Arabidopsis thaliana At1g13930 (Nodulin-related protein 2)

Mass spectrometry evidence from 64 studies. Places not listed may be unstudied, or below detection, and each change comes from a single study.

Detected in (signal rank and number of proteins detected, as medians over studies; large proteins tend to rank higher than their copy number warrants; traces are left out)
• leaf epidermis (Arabidopsis thaliana with Fusarium graminearum) | #110 of 3600 (1 study)
• leaf trichomes | #64 of 940 (1 study)
• leaf epidermis | #140 of 3700 (1 study)
• leaf | #130 of 2000 (16 studies, middle half 49 to 270)
• seedling | #340 of 3800 (17 studies, middle half 200 to 730)
• shoot | #630 of 5200 (4 studies, 79 to 3100)
• whole plant | #700 of 4600 (5 studies, 450 to 1900)
• dry seed | #580 of 2800 (1 study)
• root | #1100 of 6100 (4 studies, 49 to 3100)
• seedling (Arabidopsis thaliana with Actinacidiphila cocklensis) | #670 of 2400 (1 study)
• rosette | #870 of 3100 (4 studies, 100 to 1300)
• seedling (Arabidopsis thaliana with Actinacidiphila bryophytorum) | #1100 of 2400 (1 study)
• mature pollen | #1500 of 3700 (1 study)
• cultured cells | #2100 of 3500 (1 study)
• seed | #4300 of 7800 (1 study)

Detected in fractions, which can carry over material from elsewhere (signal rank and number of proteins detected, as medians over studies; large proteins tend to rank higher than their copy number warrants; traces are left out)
• leaf, endogenous peptides | #12 of 180 (1 study)
• seedling, heat-stable proteome | #25 of 650 (1 study)
• leaf, membranes | #80 of 2600 (1 study)
• leaf, soluble fraction | #140 of 790 (1 study)
• leaf apoplast, apoplastic fluid (Arabidopsis thaliana with Albugo laibachii) | #260 of 2000 (1 study)
• rosette, apoplast | #180 of 820 (1 study)
• chloroplasts | #500 of 3700 (1 study)
• leaf, apoplastic fluid | #340 of 1300 (1 study)
• leaf apoplast, apoplastic fluid | #490 of 1800 (1 study)
• hypocotyl, cytosol | #820 of 2900 (1 study)

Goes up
• Arabidopsis thaliana suspension cell cultures | phosphate vs phosphite | 1.7-fold (n=4)
• dry seeds of Arabidopsis thaliana | YFP-AFP2 overexpression vs Col-0 wild type | 1.8-fold (n=3)
• dry seeds of Arabidopsis thaliana | YFP-AFP2 overexpression vs dwa1 dwa2 double mutant, both in dwa1 dwa2 background | 3-fold (n=3)
• seeds of Arabidopsis thaliana accession Cvi-0 vs seeds of Arabidopsis thaliana accession Col-0 | Cvi-0 vs Col-0, imbibed seeds, polysomal fraction | quantified only in Cvi IM poly (n=3)
• whole seedlings of Arabidopsis thaliana Col-0 grown 3 days in the dark | 8 h white light vs 0 h (etiolated) | 3.3-fold (n=3)
• whole seedlings of Arabidopsis thaliana Col-0 grown 3 days in the dark | 12 h white light vs 0 h (etiolated) | 4-fold (n=3)
• whole seedlings of Arabidopsis thaliana Col-0 grown 3 days in the dark | 24 h white light vs 0 h (etiolated) | 4.8-fold (n=3)
• whole seedlings of Arabidopsis thaliana Col-0 grown 3 days in the dark | 48 h white light vs 0 h (etiolated) | 8.7-fold (n=3); this study has 2 more such comparisons
• seedlings of Arabidopsis thaliana Col-0 | 150 mM NaCl for 2 days vs untreated, in Col-0 | 1.8-fold (n=3)
• 15-day-old Arabidopsis thaliana Col-0 seedlings grown on MS agar with 1% sucrose | deg1 mutant vs wild type after 24 h in liquid medium | 1.5-fold (n=5)
• Arabidopsis thaliana cell suspension cultures | light-grown vs dark-grown | 12-fold (n=4)

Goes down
• Arabidopsis thaliana suspension cell cultures | phosphite vs phosphate-starved | 2.2-fold (n=4)
• leaves of 28-day-old Arabidopsis thaliana plants | pNHP1 line vs wild type | 2.2-fold (n=3)
• leaves of 28-day-old Arabidopsis thaliana plants | pNHP2 line vs wild type | 2.2-fold (n=3)
• leaves of 5-week-old Arabidopsis thaliana Col-0 plants | 8 h high light vs normal light | 1.7-fold (n=4)
• seeds of Arabidopsis thaliana accession Cvi-0 | imbibed (48 h) vs after-ripened seeds, monosomal fraction | 4.6-fold (n=3)
• 12-day-old Arabidopsis thaliana seedlings | snap33-1 mutant vs wild type | 1.8-fold (n=3)

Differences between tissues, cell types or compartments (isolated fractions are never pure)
• Arabidopsis thaliana | purified trichomes vs trichome-depleted leaf | 6-fold lower (n=4)

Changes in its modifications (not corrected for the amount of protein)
• K64 ubiquitination (K-ε-GG) (Q9XI93): 10-day-old Arabidopsis thaliana seedlings | dexamethasone (10 µM, 6 h, VND7 induction) vs mock, in VND7-VP16-GR line | 1.6-fold higher (n=4)